## Spag1 (Sperm-associated antigen 1), Rattus norvegicus [Q5U2X2]

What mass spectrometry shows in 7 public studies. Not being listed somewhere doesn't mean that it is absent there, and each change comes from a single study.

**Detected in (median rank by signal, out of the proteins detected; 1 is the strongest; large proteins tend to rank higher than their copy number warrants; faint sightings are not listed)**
spermatocytes  no. 1100 of 4300 (1 study)
spermatids  no. 1200 of 4200 (1 study)
testis  no. 1900 of 2900 (3 studies, 1600 to 2000)
cerebellum molecular layer  no. 3400 of 5100 (1 study)
spinal cord  no. 3600 of 5500 (2 studies, 3100 to 4000)

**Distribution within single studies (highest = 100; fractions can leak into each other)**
testis 100, lung 12, kidney 4

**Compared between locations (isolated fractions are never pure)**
testis vs kidney, in Rattus norvegicus: 23-fold higher (n=4)